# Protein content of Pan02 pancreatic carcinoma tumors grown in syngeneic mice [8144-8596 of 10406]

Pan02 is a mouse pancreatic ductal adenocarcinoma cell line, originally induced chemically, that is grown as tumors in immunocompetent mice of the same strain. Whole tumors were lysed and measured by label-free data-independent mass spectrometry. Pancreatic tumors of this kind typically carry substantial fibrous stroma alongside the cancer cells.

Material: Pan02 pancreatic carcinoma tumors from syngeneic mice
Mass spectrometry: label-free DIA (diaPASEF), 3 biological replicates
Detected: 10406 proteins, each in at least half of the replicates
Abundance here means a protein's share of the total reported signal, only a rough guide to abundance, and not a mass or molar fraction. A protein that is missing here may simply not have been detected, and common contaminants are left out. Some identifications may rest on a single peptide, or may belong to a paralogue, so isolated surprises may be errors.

| gene name | description | amount (ppm) |
| --- | --- | --- |
| Rab3a | Ras-related protein Rab-3A | 3 |
| Sash1 | SAM and SH3 domain-containing protein 1 | 3 |
| Mat1a | S-adenosylmethionine synthase isoform type-1 | 3 |
| Aasdh | Beta-alanine-activating enzyme | 3 |
| Tbx4 | T-box transcription factor TBX4 | 3 |
| Cd3d | T-cell surface glycoprotein CD3 delta chain | 3 |
| Q5EBG8 | Uncharacterized protein C1orf50 homolog | 3 |
| Sema3c | Semaphorin-3C | 3 |
| Ern1 | Serine/threonine-protein kinase/endoribonuclease IRE1 | 3 |
| Cop1 | E3 ubiquitin-protein ligase COP1 | 3 |
| Gpsm2 | G-protein-signaling modulator 2 | 3 |
| Cep43 | Centrosomal protein 43 | 3 |
| Tmem144 | Transmembrane protein 144 | 3 |
| Cinp | Cyclin-dependent kinase 2-interacting protein | 3 |
| Kctd20 | BTB/POZ domain-containing protein KCTD20 | 3 |
| Uba52 | Ubiquitin-ribosomal protein eL40 fusion protein | 3 |
| Mafk | Transcription factor MafK | 3 |
| Klhdc8a | Kelch domain-containing protein 8A | 3 |
| Fam110a | Protein FAM110A | 3 |
| Igh-VJ558 | Ig heavy chain V region 108A | 3 |
| Nme6 | Nucleoside diphosphate kinase 6 | 3 |
| Lrif1 | Ligand-dependent nuclear receptor-interacting factor 1 | 3 |
| Ctdsp2 | Carboxy-terminal domain RNA polymerase II polypeptide A small phosphatase 2 | 3 |
| Elof1 | Transcription elongation factor 1 homolog | 3 |
| Ppp1r13b | Apoptosis-stimulating of p53 protein 1 | 3 |
| Eaf1 | ELL-associated factor 1 | 3 |
| Fkbp1b | Peptidyl-prolyl cis-trans isomerase FKBP1B | 3 |
| Atf1 | Cyclic AMP-dependent transcription factor ATF-1 | 3 |
| Ighv1-62-3/Ighv1-72 | Ig heavy chain V region 1-62-3 | 3 |
| Herc6 | E3 ISG15--protein ligase Herc6 | 3 |
| Tfpi | Tissue factor pathway inhibitor | 3 |
| Cd37 | Leukocyte antigen CD37 | 3 |
| R3hcc1l | Coiled-coil domain-containing protein R3HCC1L | 3 |
| Znf260 | Zinc finger protein 260 | 3 |
| Stfa3 | Stefin-3 | 3 |
| Sh3bp5 | SH3 domain-binding protein 5 | 2.9 |
| Tmem219 | Insulin-like growth factor-binding protein 3 receptor | 2.9 |
| Kctd9 | BTB/POZ domain-containing protein KCTD9 | 2.9 |
| Dusp23 | Dual specificity protein phosphatase 23 | 2.9 |
| Tcf4 | Transcription factor 4 | 2.9 |
| Acvrl1 | Activin receptor type-1-like | 2.9 |
| Rpusd2 | Pseudouridylate synthase RPUSD2 | 2.9 |
| Tnip2 | TNFAIP3-interacting protein 2 | 2.9 |
| Pde4d | 3',5'-cyclic-AMP phosphodiesterase 4D | 2.9 |
| Gbgt1 | Globoside alpha-1,3-N-acetylgalactosaminyltransferase 1 | 2.9 |
| Pik3r5 | Phosphoinositide 3-kinase regulatory subunit 5 | 2.9 |
| Cdh17 | Cadherin-17 | 2.9 |
| Sema3a | Semaphorin-3A | 2.9 |
| Micos10 | MICOS complex subunit Mic10 | 2.9 |
| Nmrk1 | Nicotinamide riboside kinase 1 | 2.9 |
| Esco2 | N-acetyltransferase ESCO2 | 2.9 |
| Tgs1 | Trimethylguanosine synthase | 2.9 |
| Znf593 | Zinc finger protein 593 | 2.9 |
| Cd300lb | CMRF35-like molecule 7 | 2.9 |
| Ift52 | Intraflagellar transport protein 52 homolog | 2.9 |
| Rfx5 | DNA-binding protein Rfx5 | 2.9 |
| Pole4 | DNA polymerase epsilon subunit 4 | 2.9 |
| Parp16 | Protein mono-ADP-ribosyltransferase PARP16 | 2.9 |
| Mink1 | Misshapen-like kinase 1 | 2.9 |
| Itpkc | Inositol-trisphosphate 3-kinase C | 2.9 |
| Clcn6 | H(+)/Cl(-) exchange transporter 6 | 2.9 |
| Zbtb44 | Zinc finger and BTB domain-containing protein 44 | 2.9 |
| Ift20 | Intraflagellar transport protein 20 homolog | 2.9 |
| Camkk1 | Calcium/calmodulin-dependent protein kinase kinase 1 | 2.9 |
| Dhx40 | Probable ATP-dependent RNA helicase DHX40 | 2.9 |
| Kiaa0513 | Uncharacterized protein KIAA0513 | 2.9 |
| Chsy3 | Chondroitin sulfate synthase 3 | 2.9 |
| Sugp2 | SURP and G-patch domain-containing protein 2 | 2.9 |
| Gdpgp1 | GDP-D-glucose phosphorylase 1 | 2.9 |
| Rhag | Ammonium transporter Rh type A | 2.9 |
| Map4k2 | Mitogen-activated protein kinase kinase kinase kinase 2 | 2.9 |
| Incenp | Inner centromere protein | 2.9 |
| Kdm4b | Lysine-specific demethylase 4B | 2.9 |
| Usp36 | Ubiquitin carboxyl-terminal hydrolase 36 | 2.9 |
| Gxylt2 | Glucoside xylosyltransferase 2 | 2.9 |
| Tceanc2 | Transcription elongation factor A N-terminal and central domain-containing protein 2 | 2.9 |
| Ston2 | Stonin-2 | 2.9 |
| Iqcj-Schip1/Schip1 | IQCJ-SCHIP1 readthrough transcript protein | 2.9 |
| Pkmyt1 | Membrane-associated tyrosine- and threonine-specific cdc2-inhibitory kinase | 2.9 |
| Uvssa | UV-stimulated scaffold protein A | 2.9 |
| Foxp4 | Forkhead box protein P4 | 2.9 |
| Ift80 | Intraflagellar transport protein 80 homolog | 2.9 |
| Znf639 | Zinc finger protein 639 | 2.9 |
| Crim1 | Cysteine-rich motor neuron 1 protein | 2.9 |
| Atp13a2 | Polyamine-transporting ATPase 13A2 | 2.9 |
| Xpa | DNA repair protein complementing XP-A cells homolog | 2.9 |
| Ggt1 | Glutathione hydrolase 1 proenzyme | 2.9 |
| Ulk3 | Serine/threonine-protein kinase ULK3 | 2.9 |
| Ankrd49 | Ankyrin repeat domain-containing protein 49 | 2.9 |
| C9orf72 | Guanine nucleotide exchange factor C9orf72 homolog | 2.9 |
| Kcnma1 | Calcium-activated potassium channel subunit alpha-1 | 2.9 |
| Cdr2 | Cerebellar degeneration-related protein 2 | 2.9 |
| Cep97 | Centrosomal protein of 97 kDa | 2.9 |
| Nacc2 | Nucleus accumbens-associated protein 2 | 2.9 |
| Tnrc6b | Trinucleotide repeat-containing gene 6B protein | 2.9 |
| Cdpf1 | Cysteine-rich DPF motif domain-containing protein 1 | 2.9 |
| Hmbox1 | Homeobox-containing protein 1 | 2.9 |
| Tmem268 | Transmembrane protein 268 | 2.9 |
| Ankrd39 | Ankyrin repeat domain-containing protein 39 | 2.9 |
| Calcrl | Calcitonin gene-related peptide type 1 receptor | 2.9 |
| Dus1l | tRNA-dihydrouridine(16/17) synthase [NAD(P)(+)]-like | 2.9 |
| Dnal1 | Dynein axonemal light chain 1 | 2.9 |
| Atrip | ATR-interacting protein | 2.9 |
| Pdgfra | Platelet-derived growth factor receptor alpha | 2.9 |
| Ikbke | Inhibitor of nuclear factor kappa-B kinase subunit epsilon | 2.9 |
| Rpap2 | Putative RNA polymerase II subunit B1 CTD phosphatase Rpap2 | 2.9 |
| Svbp | Small vasohibin-binding protein | 2.9 |
| Cmah | Cytidine monophosphate-N-acetylneuraminic acid hydroxylase | 2.9 |
| Cd209d | CD209 antigen-like protein D | 2.9 |
| Nova2 | RNA-binding protein Nova-2 | 2.9 |
| Repin1 | DNA-binding protein REPIN1 | 2.8 |
| Lin37 | Protein lin-37 homolog | 2.8 |
| Prkch | Protein kinase C eta type | 2.8 |
| Fas | Tumor necrosis factor receptor superfamily member 6 | 2.8 |
| Adck2 | Uncharacterized aarF domain-containing protein kinase 2 | 2.8 |
| Kynu | Kynureninase | 2.8 |
| Atp2b2 | Plasma membrane calcium-transporting ATPase 2 | 2.8 |
| Rgs14 | Regulator of G-protein signaling 14 | 2.8 |
| Pid1 | PTB-containing, cubilin and LRP1-interacting protein | 2.8 |
| Znf280c | Zinc finger protein 280C | 2.8 |
| Pgap3 | GPI-specific phospholipase A2-like PGAP3 | 2.8 |
| Eef2kmt | Protein-lysine N-methyltransferase EEF2KMT | 2.8 |
| Macir | Macrophage immunometabolism regulator | 2.8 |
| Etfrf1 | Electron transfer flavoprotein regulatory factor 1 | 2.8 |
| Syde1 | Rho GTPase-activating protein SYDE1 | 2.8 |
| Shprh | E3 ubiquitin-protein ligase SHPRH | 2.8 |
| Znf652 | Zinc finger protein 652 | 2.8 |
| Ctla2a | Protein CTLA-2-alpha | 2.8 |
| Mast3 | Microtubule-associated serine/threonine-protein kinase 3 | 2.8 |
| Rab44 | Ras-related protein Rab-44 | 2.8 |
| Bicc1 | Protein bicaudal C homolog 1 | 2.8 |
| Cdc42se2 | CDC42 small effector protein 2 | 2.8 |
| Mapkap1 | Target of rapamycin complex 2 subunit MAPKAP1 | 2.8 |
| Tnfrsf1a | Tumor necrosis factor receptor superfamily member 1A | 2.8 |
| Nemp2 | Nuclear envelope integral membrane protein 2 | 2.8 |
| Bmal1 | Basic helix-loop-helix ARNT-like protein 1 | 2.8 |
| Gas6 | Growth arrest-specific protein 6 | 2.8 |
| Dlg2 | Disks large homolog 2 | 2.8 |
| Casp4 | Caspase-4 | 2.8 |
| Abcd2 | ATP-binding cassette sub-family D member 2 | 2.8 |
| Cep44 | Centrosomal protein of 44 kDa | 2.8 |
| Ccne1 | G1/S-specific cyclin-E1 | 2.8 |
| Yipf2 | Protein YIPF2 | 2.8 |
| Mtrr | Methionine synthase reductase | 2.8 |
| Igfbp4 | Insulin-like growth factor-binding protein 4 | 2.8 |
| Rad9a | Cell cycle checkpoint control protein RAD9A | 2.8 |
| Dscaml1 | Cell adhesion molecule DSCAML1 | 2.8 |
| Hide1 | Protein HIDE1 | 2.8 |
| Mmp12 | Macrophage metalloelastase | 2.8 |
| Zc2hc1a | Zinc finger C2HC domain-containing protein 1A | 2.8 |
| Zfyve21 | Zinc finger FYVE domain-containing protein 21 | 2.8 |
| Gmcl1 | Germ cell-less protein-like 1 | 2.7 |
| Adgrl1 | Adhesion G protein-coupled receptor L1 | 2.7 |
| Neil1 | Endonuclease 8-like 1 | 2.7 |
| Ccnq | Cyclin-Q | 2.7 |
| Enpep | Glutamyl aminopeptidase | 2.7 |
| Cfp | Properdin | 2.7 |
| Aebp2 | Zinc finger protein AEBP2 | 2.7 |
| Tenm3 | Teneurin-3 | 2.7 |
| Scimp | SLP adapter and CSK-interacting membrane protein | 2.7 |
| Srfbp1 | Serum response factor-binding protein 1 | 2.7 |
| Gcnt4 | Beta-1,3-galactosyl-O-glycosyl-glycoprotein beta-1,6-N-acetylglucosaminyltransferase 4 | 2.7 |
| Cd55 | Complement decay-accelerating factor, GPI-anchored | 2.7 |
| Traf1 | TNF receptor-associated factor 1 | 2.7 |
| Abcc10 | ATP-binding cassette sub-family C member 10 | 2.7 |
| Dtx3 | Probable E3 ubiquitin-protein ligase DTX3 | 2.7 |
| Dusp11 | RNA/RNP complex-1-interacting phosphatase | 2.7 |
| Mbip | MAP3K12-binding inhibitory protein 1 | 2.7 |
| Pold4 | DNA polymerase delta subunit 4 | 2.7 |
| Icoslg | ICOS ligand | 2.7 |
| Slc2a13 | Proton myo-inositol cotransporter | 2.7 |
| Anks3 | Ankyrin repeat and SAM domain-containing protein 3 | 2.7 |
| Tyw3 | tRNA wybutosine-synthesizing protein 3 homolog | 2.7 |
| Itgb3bp | Centromere protein R | 2.7 |
| Aldh3b2 | Aldehyde dehydrogenase family 3 member B2 | 2.7 |
| Sox9 | Transcription factor SOX-9 | 2.7 |
| Tp53bp2 | Apoptosis-stimulating of p53 protein 2 | 2.7 |
| Atf6b | Cyclic AMP-dependent transcription factor ATF-6 beta | 2.7 |
| Slc11a1 | Natural resistance-associated macrophage protein 1 | 2.7 |
| Clec16a | Protein CLEC16A | 2.7 |
| Cdon | Cell adhesion molecule-related/down-regulated by oncogenes | 2.7 |
| Cenpn | Centromere protein N | 2.7 |
| Tmod4 | Tropomodulin-4 | 2.7 |
| Pdcd7 | Programmed cell death protein 7 | 2.7 |
| Rasgrp2 | RAS guanyl-releasing protein 2 | 2.7 |
| Rhbdl2 | Rhomboid-related protein 2 | 2.7 |
| Pax2 | Paired box protein Pax-2 | 2.7 |
| Atp1a3 | Sodium/potassium-transporting ATPase subunit alpha-3 | 2.7 |
| Prkar1b | cAMP-dependent protein kinase type I-beta regulatory subunit | 2.7 |
| Smox | Spermine oxidase | 2.7 |
| Evc2 | Limbin | 2.7 |
| Il17ra | Interleukin-17 receptor A | 2.7 |
| Rgcc | Regulator of cell cycle RGCC | 2.7 |
| Kif18a | Kinesin-like protein KIF18A | 2.7 |
| Usp43 | Ubiquitin carboxyl-terminal hydrolase 43 | 2.7 |
| Ing2 | Inhibitor of growth protein 2 | 2.7 |
| Tbc1d32 | Protein broad-minded | 2.7 |
| Fgf2 | Fibroblast growth factor 2 | 2.7 |
| Mindy4 | Probable ubiquitin carboxyl-terminal hydrolase MINDY-4 | 2.7 |
| Caap1 | Caspase activity and apoptosis inhibitor 1 | 2.7 |
| Lsm14b | Protein LSM14 homolog B | 2.7 |
| Chst7 | Carbohydrate sulfotransferase 7 | 2.7 |
| Kat2b | Histone acetyltransferase KAT2B | 2.7 |
| Jak2 | Tyrosine-protein kinase JAK2 | 2.7 |
| Rhof | Rho-related GTP-binding protein RhoF | 2.7 |
| Sh3d19 | SH3 domain-containing protein 19 | 2.7 |
| Tnfrsf1b | Tumor necrosis factor receptor superfamily member 1B | 2.7 |
| Lama2 | Laminin subunit alpha-2 | 2.7 |
| Pla2g6 | 85/88 kDa calcium-independent phospholipase A2 | 2.7 |
| Ibtk | Inhibitor of Bruton tyrosine kinase | 2.7 |
| Adhfe1 | Hydroxyacid-oxoacid transhydrogenase, mitochondrial | 2.7 |
| Wdcp | WD repeat and coiled-coil-containing protein | 2.7 |
| Q80X32 | UPF0461 protein C5orf24 homolog | 2.7 |
| Ccnb2 | G2/mitotic-specific cyclin-B2 | 2.7 |
| Bach1 | Transcription regulator protein BACH1 | 2.7 |
| Dixdc1 | Dixin | 2.7 |
| Cbfa2t2 | Protein CBFA2T2 | 2.7 |
| Nrbp2 | Nuclear receptor-binding protein 2 | 2.7 |
| Hdac4 | Histone deacetylase 4 | 2.7 |
| Znf451 | E3 SUMO-protein ligase ZNF451 | 2.7 |
| Hapln1 | Hyaluronan and proteoglycan link protein 1 | 2.7 |
| Jpt1 | Jupiter microtubule associated homolog 1 | 2.7 |
| Tmem35a | Novel acetylcholine receptor chaperone | 2.6 |
| Kif26b | Kinesin-like protein KIF26B | 2.6 |
| Ect2 | Protein ECT2 | 2.6 |
| Lag3 | Lymphocyte activation gene 3 protein | 2.6 |
| Cerk | Ceramide kinase | 2.6 |
| Abca7 | ATP-binding cassette sub-family A member 7 | 2.6 |
| Traf3 | TNF receptor-associated factor 3 | 2.6 |
| Mansc1 | MANSC domain-containing protein 1 | 2.6 |
| Rnf141 | RING finger protein 141 | 2.6 |
| Eapp | E2F-associated phosphoprotein | 2.6 |
| Traf5 | TNF receptor-associated factor 5 | 2.6 |
| Slc29a2 | Equilibrative nucleoside transporter 2 | 2.6 |
| Cibar1 | CBY1-interacting BAR domain-containing protein 1 | 2.6 |
| Tsr3 | 18S rRNA aminocarboxypropyltransferase | 2.6 |
| Tti2 | TELO2-interacting protein 2 | 2.6 |
| Klhl24 | Kelch-like protein 24 | 2.6 |
| Fancl | E3 ubiquitin-protein ligase FANCL | 2.6 |
| Arl6ip4 | ADP-ribosylation factor-like protein 6-interacting protein 4 | 2.6 |
| R3hdm4 | R3H domain-containing protein 4 | 2.6 |
| Ice1 | Little elongation complex subunit 1 | 2.6 |
| Ift46 | Intraflagellar transport protein 46 homolog | 2.6 |
| Sdhaf4 | Succinate dehydrogenase assembly factor 4, mitochondrial | 2.6 |
| Aff4 | AF4/FMR2 family member 4 | 2.6 |
| Cir1 | Corepressor interacting with RBPJ 1 | 2.6 |
| Arhgef4 | Rho guanine nucleotide exchange factor 4 | 2.6 |
| Stard4 | StAR-related lipid transfer protein 4 | 2.6 |
| Mttp | Microsomal triglyceride transfer protein large subunit | 2.6 |
| Myzap | Myocardial zonula adherens protein | 2.6 |
| Ncoa7 | Nuclear receptor coactivator 7 | 2.6 |
| Q9D2X8 | Uncharacterized protein C8orf76 homolog | 2.6 |
| Mpnd | MPN domain-containing protein | 2.6 |
| Spred2 | Sprouty-related, EVH1 domain-containing protein 2 | 2.6 |
| Pi16 | Peptidase inhibitor 16 | 2.6 |
| Znf8 | Zinc finger protein 8 | 2.6 |
| Cdk5rap2 | CDK5 regulatory subunit-associated protein 2 | 2.6 |
| Serpinb5 | Serpin B5 | 2.6 |
| Pacsin1 | Protein kinase C and casein kinase substrate in neurons protein 1 | 2.6 |
| Gramd1b | Protein Aster-B | 2.6 |
| Psmc3ip | Homologous-pairing protein 2 homolog | 2.6 |
| Neurl4 | Neuralized-like protein 4 | 2.6 |
| Akirin2 | Akirin-2 | 2.6 |
| Ppm1e | Protein phosphatase 1E | 2.6 |
| Retreg1 | Reticulophagy regulator 1 | 2.6 |
| Tmem120b | Transmembrane protein 120B | 2.6 |
| Ccnd2 | G1/S-specific cyclin-D2 | 2.6 |
| N4bp1 | NEDD4-binding protein 1 | 2.6 |
| Senp8 | Sentrin-specific protease 8 | 2.6 |
| Sbspon | Somatomedin-B and thrombospondin type-1 domain-containing protein | 2.6 |
| Fosb | Protein FosB | 2.6 |
| Spsb2 | SPRY domain-containing SOCS box protein 2 | 2.6 |
| Adcy3 | Adenylate cyclase type 3 | 2.6 |
| Ly6d | Lymphocyte antigen 6D | 2.6 |
| Pknox1 | Homeobox protein PKNOX1 | 2.6 |
| Alkbh7 | Alpha-ketoglutarate-dependent dioxygenase alkB homolog 7, mitochondrial | 2.6 |
| Unc45b | Protein unc-45 homolog B | 2.6 |
| Pwwp3a | PWWP domain-containing DNA repair factor 3A | 2.6 |
| Sdc4 | Syndecan-4 | 2.6 |
| Slc9a7 | Sodium/hydrogen exchanger 7 | 2.6 |
| Stat4 | Signal transducer and activator of transcription 4 | 2.6 |
| Fbxl4 | F-box/LRR-repeat protein 4 | 2.6 |
| Loxl2 | Lysyl oxidase homolog 2 | 2.6 |
| Podxl | Podocalyxin | 2.6 |
| Spint1 | Kunitz-type protease inhibitor 1 | 2.6 |
| Pgk2 | Phosphoglycerate kinase 2 | 2.6 |
| Cdc45 | Cell division control protein 45 homolog | 2.6 |
| Ncoa1 | Nuclear receptor coactivator 1 | 2.6 |
| St6gal1 | Beta-galactoside alpha-2,6-sialyltransferase 1 | 2.6 |
| Klf6 | Krueppel-like factor 6 | 2.6 |
| Nat9 | Alpha/beta-tubulin-N-acetyltransferase 9 | 2.6 |
| Bap1 | Ubiquitin carboxyl-terminal hydrolase BAP1 | 2.6 |
| Orc1 | Origin recognition complex subunit 1 | 2.6 |
| Gng11 | Guanine nucleotide-binding protein G(I)/G(S)/G(O) subunit gamma-11 | 2.6 |
| Sesn2 | Sestrin-2 | 2.6 |
| Fbh1 | F-box DNA helicase 1 | 2.6 |
| Sinhcaf | SIN3-HDAC complex-associated factor | 2.6 |
| Tmco3 | Transmembrane and coiled-coil domain-containing protein 3 | 2.6 |
| Arsg | Arylsulfatase G | 2.6 |
| Atxn7l3 | Ataxin-7-like protein 3 | 2.6 |
| Bcl2l2 | Bcl-2-like protein 2 | 2.6 |
| Serpinb10 | Serpin B10 | 2.6 |
| Ahi1 | Jouberin | 2.6 |
| Gramd2b | GRAM domain-containing protein 2B | 2.6 |
| Slc22a23 | Solute carrier family 22 member 23 | 2.6 |
| Ranbp6 | Ran-binding protein 6 | 2.6 |
| Lmtk2 | Serine/threonine-protein kinase LMTK2 | 2.6 |
| Ogfod2 | 2-oxoglutarate and iron-dependent oxygenase domain-containing protein 2 | 2.6 |
| Cgref1 | Cell growth regulator with EF hand domain protein 1 | 2.6 |
| Bdh1 | D-beta-hydroxybutyrate dehydrogenase, mitochondrial | 2.6 |
| Thumpd2 | U6 snRNA (guanine-N(2))-methyltransferase THUMPD2 | 2.5 |
| Abca5 | Cholesterol transporter ABCA5 | 2.5 |
| Kctd13 | BTB/POZ domain-containing adapter for CUL3-mediated RhoA degradation protein 1 | 2.5 |
| Tdp2 | Tyrosyl-DNA phosphodiesterase 2 | 2.5 |
| Hdac7 | Histone deacetylase 7 | 2.5 |
| Otud3 | OTU domain-containing protein 3 | 2.5 |
| Rad17 | Cell cycle checkpoint protein RAD17 | 2.5 |
| Rxra | Retinoic acid receptor RXR-alpha | 2.5 |
| Pag1 | Phosphoprotein associated with glycosphingolipid-enriched microdomains 1 | 2.5 |
| Slc7a1 | High affinity cationic amino acid transporter 1 | 2.5 |
| Dapk1 | Death-associated protein kinase 1 | 2.5 |
| Wdr62 | WD repeat-containing protein 62 | 2.5 |
| Zcchc10 | Zinc finger CCHC domain-containing protein 10 | 2.5 |
| Chtf8 | Chromosome transmission fidelity protein 8 homolog | 2.5 |
| Tec | Tyrosine-protein kinase Tec | 2.5 |
| Filip1 | Filamin-A-interacting protein 1 | 2.5 |
| Poc1a | POC1 centriolar protein homolog A | 2.5 |
| Frmd4b | FERM domain-containing protein 4B | 2.5 |
| Anapc11 | Anaphase-promoting complex subunit 11 | 2.5 |
| Rccd1 | RCC1 domain-containing protein 1 | 2.5 |
| Rnf115 | E3 ubiquitin-protein ligase RNF115 | 2.5 |
| Camkmt | Calmodulin-lysine N-methyltransferase | 2.5 |
| Mecom | Histone-lysine N-methyltransferase MECOM | 2.5 |
| Tmem242 | Transmembrane protein 242 | 2.5 |
| Elf2 | ETS-related transcription factor Elf-2 | 2.5 |
| Plcd3 | 1-phosphatidylinositol 4,5-bisphosphate phosphodiesterase delta-3 | 2.5 |
| Ubn2 | Ubinuclein-2 | 2.5 |
| Cplane2 | Ciliogenesis and planar polarity effector 2 | 2.5 |
| Slc7a8 | Large neutral amino acids transporter small subunit 2 | 2.5 |
| Hace1 | E3 ubiquitin-protein ligase HACE1 | 2.5 |
| Prorp | Mitochondrial ribonuclease P catalytic subunit | 2.5 |
| Cdkn2b | Cyclin-dependent kinase 4 inhibitor B | 2.5 |
| Chdh | Choline dehydrogenase, mitochondrial | 2.5 |
| Chd5 | Chromodomain-helicase-DNA-binding protein 5 | 2.5 |
| Tm2d1 | TM2 domain-containing protein 1 | 2.5 |
| Dtna | Dystrobrevin alpha | 2.5 |
| Gtf2ird1 | General transcription factor II-I repeat domain-containing protein 1 | 2.5 |
| Reep6 | Receptor expression-enhancing protein 6 | 2.5 |
| Smyd4 | Protein-lysine N-methyltransferase SMYD4 | 2.5 |
| Rad52 | DNA repair protein RAD52 homolog | 2.5 |
| Mpv17l2 | Mpv17-like protein 2 | 2.5 |
| Rab11a | Ras-related protein Rab-11A | 2.5 |
| Tctn1 | Tectonic-1 | 2.5 |
| Rangrf | Ran guanine nucleotide release factor | 2.5 |
| Lyrm7 | Complex III assembly factor LYRM7 | 2.5 |
| Ccn5 | CCN family member 5 | 2.5 |
| Dusp28 | Dual specificity phosphatase 28 | 2.5 |
| Nudt18 | 8-oxo-dGDP phosphatase NUDT18 | 2.5 |
| Rnf5 | E3 ubiquitin-protein ligase RNF5 | 2.5 |
| Efcab14 | EF-hand calcium-binding domain-containing protein 14 | 2.5 |
| Trmt44 | Probable tRNA (uracil-O(2)-)-methyltransferase | 2.5 |
| Cstf2t | Cleavage stimulation factor subunit 2 tau variant | 2.5 |
| Cep128 | Centrosomal protein of 128 kDa | 2.5 |
| Bnc1 | Zinc finger protein basonuclin-1 | 2.5 |
| Traf3ip2 | E3 ubiquitin ligase TRAF3IP2 | 2.5 |
| Znrf2 | E3 ubiquitin-protein ligase ZNRF2 | 2.5 |
| Lyset | Lysosomal enzyme trafficking factor | 2.5 |
| Cdca5 | Sororin | 2.5 |
| Treml1 | Trem-like transcript 1 protein | 2.5 |
| Nostrin | Nostrin | 2.5 |
| Gdpd2 | Glycerophosphoinositol inositolphosphodiesterase GDPD2 | 2.5 |
| Mst1r | Macrophage-stimulating protein receptor | 2.5 |
| D8Ertd738e | Leydig cell tumor 10 kDa protein homolog | 2.5 |
| Crispld2 | Cysteine-rich secretory protein LCCL domain-containing 2 | 2.5 |
| Ociad2 | OCIA domain-containing protein 2 | 2.5 |
| Terf1 | Telomeric repeat-binding factor 1 | 2.5 |
| Ngrn | Neugrin | 2.5 |
| Tafazzin | Tafazzin | 2.5 |
| Hacd1 | Very-long-chain (3R)-3-hydroxyacyl-CoA dehydratase 1 | 2.5 |
| Galnt16 | Polypeptide N-acetylgalactosaminyltransferase 16 | 2.5 |
| Anxa9 | Annexin A9 | 2.5 |
| Tktl2 | Transketolase-like protein 2 | 2.5 |
| Tmem267 | Transmembrane protein 267 | 2.4 |
| Appbp2 | Amyloid protein-binding protein 2 | 2.4 |
| Zscan2 | Zinc finger and SCAN domain-containing protein 2 | 2.4 |
| Mks1 | Tectonic-like complex member MKS1 | 2.4 |
| Tnfrsf10b | Tumor necrosis factor receptor superfamily member 10B | 2.4 |
| Ttyh2 | Protein tweety homolog 2 | 2.4 |
| Hlcs | Biotin--protein ligase | 2.4 |
| Prg3 | Proteoglycan 3 | 2.4 |
| Bbs5 | BBSome complex member BBS5 | 2.4 |
| Cep68 | Centrosomal protein of 68 kDa | 2.4 |
| Myl2 | Myosin regulatory light chain 2, ventricular/cardiac muscle isoform | 2.4 |
| Sirt1 | NAD-dependent protein deacetylase sirtuin-1 | 2.4 |
| Cdk10 | Cyclin-dependent kinase 10 | 2.4 |
| Gsdme | Gasdermin-E | 2.4 |
| Mex3b | RNA-binding protein MEX3B | 2.4 |
| Mthfr | Methylenetetrahydrofolate reductase (NADPH) | 2.4 |
| Ccdc77 | Coiled-coil domain-containing protein 77 | 2.4 |
| Tent5a | Terminal nucleotidyltransferase 5A | 2.4 |
| Ifi44 | Interferon-induced protein 44 | 2.4 |
| Mysm1 | Deubiquitinase MYSM1 | 2.4 |
| Rc3h2 | Roquin-2 | 2.4 |
| Pkn3 | Serine/threonine-protein kinase N3 | 2.4 |
| P01750 | Ig heavy chain V region 102 | 2.4 |
| Snapc1 | snRNA-activating protein complex subunit 1 | 2.4 |
| Mib2 | E3 ubiquitin-protein ligase MIB2 | 2.4 |
| Nsl1 | Kinetochore-associated protein NSL1 homolog | 2.4 |
| Sgsm3 | Small G protein signaling modulator 3 | 2.4 |
| Blnk | B-cell linker protein | 2.4 |
| Gab1 | GRB2-associated-binding protein 1 | 2.4 |
| Pcbp3 | Poly(rC)-binding protein 3 | 2.4 |
| Nefl | Neurofilament light polypeptide | 2.4 |
| Inhba | Inhibin beta A chain | 2.4 |
| Jun | Transcription factor Jun | 2.4 |
| Polrmt | DNA-directed RNA polymerase, mitochondrial | 2.4 |
| Txnl4b | Thioredoxin-like protein 4B | 2.4 |
| Dnttip2 | Deoxynucleotidyltransferase terminal-interacting protein 2 | 2.4 |
| Vgll4 | Transcription cofactor vestigial-like protein 4 | 2.4 |
| Pkp4 | Plakophilin-4 | 2.4 |
| Narf | Nuclear prelamin A recognition factor | 2.4 |
| Nusap1 | Nucleolar and spindle-associated protein 1 | 2.4 |
| Cep20 | Centrosomal protein 20 | 2.4 |
| Trim54 | Tripartite motif-containing protein 54 | 2.4 |
| Arid5a | AT-rich interactive domain-containing protein 5A | 2.4 |
| Supt20h | Transcription factor SPT20 homolog | 2.4 |
| Adnp2 | Activity-dependent neuroprotector homeobox protein 2 | 2.4 |
| Paxx | Protein PAXX | 2.4 |
| Tnik | Traf2 and NCK-interacting protein kinase | 2.4 |
| Zfp90 | Zinc finger protein 90 | 2.4 |
| Sync | Syncoilin | 2.4 |
| Coq2 | 4-hydroxybenzoate polyprenyltransferase, mitochondrial | 2.4 |
| Bltp1 | Bridge-like lipid transfer protein family member 1 | 2.4 |
| Mrgprf | Mas-related G-protein coupled receptor member F | 2.4 |
| Abl2 | Tyrosine-protein kinase ABL2 | 2.4 |
| Cenpq | Centromere protein Q | 2.4 |
| Prss12 | Neurotrypsin | 2.4 |
| Stoml1 | Stomatin-like protein 1 | 2.4 |
| Srd5a1 | 3-oxo-5-alpha-steroid 4-dehydrogenase 1 | 2.4 |
| Fli1 | Friend leukemia integration 1 transcription factor | 2.4 |
| Evc | EvC complex member EVC | 2.4 |
| Plekha3 | Pleckstrin homology domain-containing family A member 3 | 2.4 |
| Grb10 | Growth factor receptor-bound protein 10 | 2.4 |
| Siah1a | E3 ubiquitin-protein ligase SIAH1A | 2.4 |
| Cradd | Death domain-containing protein CRADD | 2.4 |
| Gimap5/Gimap3 | GTPase IMAP family member 5 | 2.4 |
| Thnsl2 | Threonine synthase-like 2 | 2.4 |
| Fmc1 | Protein FMC1 homolog | 2.4 |
| Ralgps2 | Ras-specific guanine nucleotide-releasing factor RalGPS2 | 2.4 |
| Fzd6 | Frizzled-6 | 2.4 |
| Zfp57 | Zinc finger protein 57 | 2.4 |
| Eif5a2 | Eukaryotic translation initiation factor 5A-2 | 2.4 |
| Plekha8 | Pleckstrin homology domain-containing family A member 8 | 2.4 |